**ABRAXAS2 (BRISC complex subunit Abraxas 2) in Homo sapiens (entries 1 to 212 of 636)**

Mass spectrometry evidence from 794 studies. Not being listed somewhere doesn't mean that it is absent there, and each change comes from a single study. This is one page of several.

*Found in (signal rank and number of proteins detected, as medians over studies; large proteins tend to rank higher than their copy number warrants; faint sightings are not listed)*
• A375R cells; #210 of 5600 (1 study)
• carotid artery; #330 of 2200 (1 study)
• gingival fibroblasts (Homo sapiens with Human alphaherpesvirus 1); #1100 of 5200 (1 study)
• placenta barrier model; #1300 of 7000 (1 study)
• colon cancer cells; #1500 of 6100 (1 study)
• carotid atherosclerotic plaque; #1200 of 4400 (1 study)
• MNT-1 cells; #1400 of 5800 (2 studies, 1100 to 1700)
• Burkitt lymphoma tumor; #1300 of 4900 (1 study)
• iPSC-derived dopaminergic neurons; #1800 of 8800 (1 study)
• soleus muscle; #1300 of 4700 (2 studies, 400 to 2300)
• skin; #1400 of 5200 (3 studies, 430 to 3200)
• lymphoma cell lines; #1900 of 9100 (1 study)
• RC-K8 cells; #1800 of 7800 (1 study)
• choroid plexus organoids; #1700 of 6300 (1 study)
• PSN1 cells; #2000 of 8900 (1 study)
• CD34+ hematopoietic stem/progenitor cells; #1800 of 7000 (1 study)
• blood; #1200 of 3400 (1 study)
• mesenchymal stem cells; #1800 of 6900 (2 studies, 1700 to 1900)
• urothelial cells; #1900 of 7500 (1 study)
• SNU-387 cells; #1800 of 6300 (2 studies, 1300 to 2300)
• urothelial cells (Homo sapiens with BK polyomavirus); #1900 of 7500 (1 study)
• pancreatic cancer cells; #1900 of 7000 (2 studies, 1700 to 2100)
• microglia; #1900 of 7200 (1 study)
• hTERT RPE-1 cells; #2000 of 7800 (2 studies, 1800 to 2300)
• CD4+ T cells; #1700 of 5300 (2 studies, 1500 to 1800)
• renal proximal tubular epithelial cells; #2000 of 7500 (1 study)
• myocardium; #1800 of 6000 (1 study)
• renal proximal tubular epithelial cells (Homo sapiens with BK polyomavirus); #2000 of 7500 (1 study)
• leukemic stem/progenitor cells; #2100 of 7800 (1 study)
• SK-MEL-28 cells; #2500 of 11000 (1 study)
• iPSC-derived astrocytes; #2000 of 6900 (3 studies, 1900 to 4400)
• naive B cells; #1100 of 1800 (1 study)
• monocyte-derived macrophages; #1900 of 5700 (4 studies, 1500 to 2400)
• articular chondrocytes; #2100 of 7200 (1 study)
• colorectal tumor; #2200 of 8000 (2 studies, 710 to 3800)
• mobilized peripheral blood CD34+ cells; #2300 of 8300 (1 study)
• MCF7 and T47D cells; #2200 of 7400 (1 study)
• lung microvascular endothelial cells; #1700 of 4600 (1 study)
• OVCAR-8 cells; #2000 of 6000 (1 study)
• MAST109 cells; #2400 of 8700 (1 study)
• NB1 cells; #2300 of 8300 (2 studies, 1300 to 3300)
• keratinocytes; #1700 of 4400 (2 studies, 1300 to 2100)
• H1299 cells; #2200 of 7500 (2 studies, 2200 to 2300)
• fibroblasts (Homo sapiens with human cytomegalovirus); #2100 of 6600 (1 study)
• neutrophils; #1700 of 4100 (2 studies, 1500 to 1800)
• prefrontal cortex; #1800 of 5100 (2 studies, 1100 to 2600)
• B cells; #1700 of 4400 (2 studies, 1200 to 2200)
• A549 cells (Homo sapiens with Simian adenovirus Y25 with Severe acute respiratory syndrome coronavirus 2); #2100 of 6400 (1 study)
• OCI-AML3 cells; #1900 of 5200 (2 studies, 1200 to 2600)
• SK-N-BE(2) cells; #2100 of 6600 (2 studies, 1400 to 2800)
• Flp-In T-REx 293 cells; #2400 of 8300 (1 study)
• stratum corneum; #1600 of 3500 (1 study)
• monocytes; #1500 of 3100 (2 studies, 1200 to 1700)
• LS180 cells; #2800 of 11000 (1 study)
• prostate cancer cells; #2600 of 9600 (1 study)
• CD8+ T cells; #1300 of 2400 (2 studies, 980 to 1600)
• peripheral blood mononuclear cells; #2100 of 5900 (5 studies, 1100 to 2600)
• cardiac organoids; #1900 of 5200 (2 studies, 1900 to 2000)
• patient-derived tumoroids; #2200 of 6600 (1 study)
• synovial fibroblasts; #2100 of 6000 (1 study)
• cerebral cortex; #2000 of 5600 (3 studies, 1800 to 2800)
• skeletal muscle fibers; #1400 of 2400 (2 studies, 1200 to 1500)
• U2OS cells; #2400 of 7400 (9 studies, middle half 2100 to 3200)
• mature monocyte-derived dendritic cells (Homo sapiens with human herpesvirus 1); #1700 of 3800 (1 study)
• KCNR cells; #2600 of 8700 (1 study)
• RKO cells; #2300 of 7000 (5 studies, 2200 to 4800)
• ARPE-19 cells; #2300 of 6600 (2 studies, 770 to 3800)
• bone marrow plasma cells; #2200 of 5900 (1 study)
• cerebral organoids; #2300 of 6500 (6 studies, 1700 to 3100)
• bone marrow mesenchymal stromal cells; #2100 of 5800 (1 study)
• oral squamous cell carcinoma; #1900 of 4600 (1 study)
• monocyte-derived mature dendritic cells (Homo sapiens with Human alphaherpesvirus 1); #1800 of 3900 (1 study)
• MRC-5 cells; #2200 of 5900 (1 study)
• LS174T cells; #2200 of 6000 (1 study)
• adipose tissue mast cells; #1500 of 3000 (1 study)
• iPSC-derived macrophages; #2100 of 5300 (3 studies, 1600 to 2300)
• aortic smooth muscle cells; #2100 of 5300 (1 study)
• mammary xenograft tumor (Homo sapiens with Mus musculus); #2600 of 8100 (1 study)
• intermediate monocytes; #1800 of 4100 (1 study)
• HFFF2 cells; #2400 of 6700 (1 study)
• LPS141 cells; #2300 of 6600 (1 study)
• 1321N1 cells; #3000 of 11000 (1 study)
• OVSAHO cells; #2000 of 5000 (1 study)
• AML cells; #2200 of 5800 (4 studies, 1300 to 2800)
• prostate cancer organoids; #2400 of 7100 (1 study)
• CD4+ CAR-T cells; #2100 of 5100 (1 study)
• MRC-5 cells (Homo sapiens with Simian adenovirus Y25 with Severe acute respiratory syndrome coronavirus 2); #2200 of 5900 (1 study)
• kidney tubular epithelial cells; #2800 of 9200 (1 study)
• thoracic aorta; #2400 of 6800 (1 study)
• dermal fibroblasts; #2200 of 5700 (8 studies, middle half 1900 to 2500)
• jejunal enterocytes; #2300 of 6200 (1 study)
• intestinal organoid monolayers (Homo sapiens with microbial community); #2300 of 6300 (1 study)
• SW1990 cells; #2500 of 7000 (1 study)
• SK-MEL-2 cells; #2400 of 6600 (1 study)
• mesangial cells; #2400 of 6800 (1 study)
• A2780 cells; #2500 of 7300 (3 studies, 2500 to 3300)
• Mono-Mac-6 cells; #2300 of 6000 (1 study)
• jejunal mucosa; #2400 of 6400 (1 study)
• TEX cells; #2400 of 6800 (1 study)
• SW1463 cells; #2800 of 8600 (1 study)
• low-grade serous ovarian cancer cells; #1700 of 3400 (1 study)
• HFFF2 cells (Homo sapiens with Human betaherpesvirus 5); #2500 of 6800 (1 study)
• skin mast cells; #1600 of 2900 (1 study)
• tumor; #2400 of 6200 (1 study)
• THP-1 macrophages; #2200 of 5500 (7 studies, 1600 to 3400)
• CD3+ T cells; #1700 of 3100 (1 study)
• MV4-11 cells; #2500 of 6700 (5 studies, 1000 to 4100)
• jejunal enteroids; #2500 of 6700 (1 study)
• Caco-2 cells; #2300 of 6000 (4 studies, 2100 to 3700)
• induced neurons; #2600 of 7600 (3 studies, 970 to 3500)
• H441 cells; #2700 of 7700 (2 studies, 2500 to 2900)
• memory T cells; #2300 of 5500 (1 study)
• Huh7 xenograft tumor (Homo sapiens with Mus musculus); #2000 of 4400 (1 study)
• chronic lymphocytic leukemia cells; #1900 of 3800 (3 studies, 1100 to 2300)
• monocyte-derived mature dendritic cells; #1900 of 3900 (1 study)
• HL-60 cells; #2300 of 5500 (4 studies, 1300 to 2900)
• Kasumi-1 cells; #2100 of 4500 (3 studies, 1200 to 2400)
• LM2 cells; #2700 of 7400 (1 study)
• SKOV3-IP1 cells; #2500 of 6300 (1 study)
• BT-549 cells; #2700 of 7500 (1 study)
• AsPC-1 cells; #2300 of 5300 (2 studies, 2100 to 2400)
• entorhinal cortex; #2200 of 4800 (1 study)
• Mast97 cells; #2900 of 8700 (1 study)
• mature monocyte-derived dendritic cells; #1900 of 3800 (1 study)
• platelets; #1900 of 3500 (4 studies, 1200 to 2300)
• olfactory bulb; #1800 of 3300 (1 study)
• QBI-293 cells; #2600 of 7000 (1 study)
• ME-1 cells; #2400 of 5800 (1 study)
• SIG-M5 cells; #2400 of 5800 (1 study)
• naive T cells; #2300 of 5400 (1 study)
• MelJuSo cells; #2200 of 5000 (2 studies, 2200 to 2300)
• brain microvascular endothelial cells; #2600 of 6500 (2 studies, 1900 to 3200)
• monocyte-derived mature dendritic cells (Homo sapiens with Human alphaherpesvirus 2); #2000 of 3900 (1 study)
• NALM-6 cells; #2800 of 8100 (1 study)
• cortical organoids; #2200 of 4900 (4 studies, 1500 to 2700)
• NBL-S cells; #2000 of 3900 (1 study)
• skin organoid epidermis; #2700 of 7100 (1 study)
• KM12SM cells; #2600 of 6700 (1 study)
• spleen; #1800 of 3200 (1 study)
• THP-1 cells; #2400 of 5900 (13 studies, middle half 2100 to 3000)
• perirhinal cortex; #2200 of 4900 (1 study)
• neurons; #2400 of 5800 (1 study)
• Panc 10.05 cells; #2400 of 5500 (1 study)
• THP-1 cells (Homo sapiens with Semliki Forest virus); #2300 of 4900 (1 study)
• ML-2 cells; #2400 of 5800 (1 study)
• metastatic pancreatic ductal adenocarcinoma tumor; #2700 of 7000 (1 study)
• HEK293 cells; #2700 of 7100 (32 studies, middle half 2200 to 3400)
• SH-SY5Y cells; #2800 of 7500 (13 studies, middle half 2300 to 3300)
• double-positive cells; #2500 of 5800 (1 study)
• OCI-AML5 cells; #2500 of 5900 (1 study)
• cholangiocytes; #2800 of 7500 (1 study)
• Panc-1 cells; #2600 of 6600 (5 studies, 2300 to 2900)
• Jurkat cells; #2700 of 6800 (11 studies, middle half 2000 to 3600)
• low-grade serous ovarian carcinoma cell lines; #2400 of 5500 (1 study)
• CA1 region of hippocampus; #2400 of 5300 (1 study)
• kidney; #2400 of 5400 (2 studies, 2300 to 2500)
• 1BR3-hTERT cells; #2800 of 7400 (1 study)
• THP-1 cells (Homo sapiens with Mycobacterium marinum); #1800 of 3100 (1 study)
• skeletal muscle myotubes; #1900 of 3400 (2 studies, 1500 to 2400)
• HT-1080 cells; #3000 of 8500 (2 studies, 3000 to 3100)
• trophectoderm-like cells; #3100 of 8600 (1 study)
• medulloblastoma tumor; #3000 of 8300 (1 study)
• pancreatic duct-like organoids; #2100 of 3900 (1 study)
• BJ-5ta cells; #2700 of 6400 (1 study)
• 293T cells (Homo sapiens with Severe acute respiratory syndrome coronavirus 2); #2900 of 7600 (1 study)
• ES-2 cells; #2300 of 4800 (1 study)
• synovial membrane; #2800 of 7000 (1 study)
• iPSC-derived microglia; #2700 of 6500 (3 studies, 2100 to 2700)
• SCC13 cells; #2200 of 4400 (1 study)
• HFFF-TERT fibroblasts (Homo sapiens with Human betaherpesvirus 5); #2800 of 7000 (2 studies, 2100 to 3500)
• medulloblastoma; #2900 of 7700 (2 studies, 2900 to 3000)
• 293T cells; #2900 of 7600 (1 study)
• VL-17A cells; #2600 of 6100 (1 study)
• lung adenocarcinoma cells; #2800 of 7100 (2 studies, 1100 to 4600)
• mature monocyte-derived dendritic cells (Homo sapiens with human herpesvirus 2); #2100 of 3800 (1 study)
• CD8+ CAR-T cells; #2700 of 6400 (1 study)
• pericytes; #2700 of 6500 (1 study)
• IMR-90 cells; #2900 of 7500 (1 study)
• PL-21 cells; #2600 of 5700 (1 study)
• A549-hACE2 cells (Homo sapiens with Severe acute respiratory syndrome coronavirus 2); #2800 of 6700 (1 study)
• BT40 cells; #2300 of 4600 (1 study)
• colon submucosa/wall; #1900 of 3000 (1 study)
• NCI-H292 cells; #2600 of 6000 (1 study)
• U-87 MG cells; #2900 of 7400 (3 studies, 1500 to 4600)
• U1 cells (Homo sapiens with Human immunodeficiency virus 1); #2700 of 6400 (1 study)
• MOLM-13 cells; #2600 of 5800 (3 studies, 1000 to 3100)
• blood neutrophils; #2100 of 3900 (6 studies, 1500 to 2500)
• OCI-AML2 cells; #2500 of 5200 (2 studies, 2100 to 2900)
• blood platelets; #1900 of 3000 (2 studies, 1300 to 2500)
• pericytes (Homo sapiens with Human immunodeficiency virus 1 with Severe acute respiratory syndrome coronavirus 2); #2800 of 6500 (1 study)
• placental villi; #1900 of 3200 (1 study)
• SNU-423 cells; #2800 of 6600 (1 study)
• A-498 cells; #2900 of 7400 (1 study)
• iPSC-derived cortical neurons; #2500 of 5500 (2 studies, 2500 to 2600)
• A549-hACE2 cells; #2800 of 6700 (1 study)
• HFFF-TERT fibroblasts (Homo sapiens with human cytomegalovirus); #2600 of 5800 (1 study)
• A375 cells; #2700 of 6000 (13 studies, middle half 2500 to 3100)
• HMy2.C1R cells; #3000 of 7700 (1 study)
• LX-2 cells; #3000 of 7300 (2 studies, 2400 to 3500)
• iPSC-derived neuronal cells; #3000 of 7600 (1 study)
• primary hepatocytes; #2500 of 5400 (2 studies, 2300 to 2800)
• AML blasts; #2600 of 5800 (2 studies, 2400 to 2800)
• tear fluid; #1900 of 3100 (3 studies, 1800 to 2300)
• hippocampal graft (Homo sapiens with Mus musculus); #3000 of 7600 (1 study)
• telencephalic organoids; #2700 of 5900 (1 study)
• temporal artery; #2300 of 4200 (1 study)
• liver metastasis; #2900 of 7000 (1 study)
• HCC1937 cells; #2200 of 4100 (1 study)
• SK-OV-3 cells; #2400 of 4800 (3 studies, 1700 to 2700)
• skin fibroblasts; #2300 of 4400 (7 studies, 1600 to 3100)
• RD cells; #3100 of 7700 (2 studies, 2900 to 3300)
• U937 cells; #2600 of 5400 (6 studies, 1600 to 2900)